**RAP1B, Uncharacterized protein, Canis lupus**

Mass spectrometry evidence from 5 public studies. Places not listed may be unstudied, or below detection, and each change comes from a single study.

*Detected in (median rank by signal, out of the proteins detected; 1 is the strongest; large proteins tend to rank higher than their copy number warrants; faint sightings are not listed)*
* endothelial colony-forming cells; #390 of 7200 (1 study)

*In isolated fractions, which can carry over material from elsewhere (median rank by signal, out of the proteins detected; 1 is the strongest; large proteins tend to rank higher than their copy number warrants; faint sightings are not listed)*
* dog uterine stromal cells, extracellular vesicles; #55 of 2200 (1 study)
* cerebrospinal fluid, extracellular vesicles; #170 of 1300 (1 study)
* ileum, mucus; #410 of 3100 (1 study)
* duodenum, mucus; #430 of 3300 (1 study)
* jejunum, mucus; #450 of 3500 (1 study)
* distal colon, mucus; #470 of 3600 (1 study)
* cecum, mucus; #430 of 2700 (1 study)
* proximal colon, mucus; #470 of 3200 (1 study)

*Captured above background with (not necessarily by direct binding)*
* claudin 12 pull-down vs GFP alone, in anti-GFP pull-downs from MDCK-C7 cells expressing tagged human claudins or GFP: 2.7x (n=4)
* claudin 14 pull-down vs GFP alone, in anti-GFP pull-downs from MDCK-C7 cells expressing tagged human claudins or GFP: 2.5x (n=4)
* claudin 15 pull-down vs GFP alone, in anti-GFP pull-downs from MDCK-C7 cells expressing tagged human claudins or GFP: 3.5x (n=4)
* claudin 18.1 pull-down vs GFP alone, in anti-GFP pull-downs from MDCK-C7 cells expressing tagged human claudins or GFP: 3.6x (n=4); this study has 2 more such comparisons

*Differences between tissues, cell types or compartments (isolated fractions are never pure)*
* SEC fraction 3 (EV-enriched) vs intact CSF, in pooled cerebrospinal fluid from dogs: quantified only in SEC fraction 3 (n=3)
* SEC fraction 3 vs SEC fraction 4, in pooled cerebrospinal fluid from dogs: 4.1x higher (n=3)
* SEC fraction 3 vs SEC fraction 5, in pooled cerebrospinal fluid from dogs: 110x higher (n=3)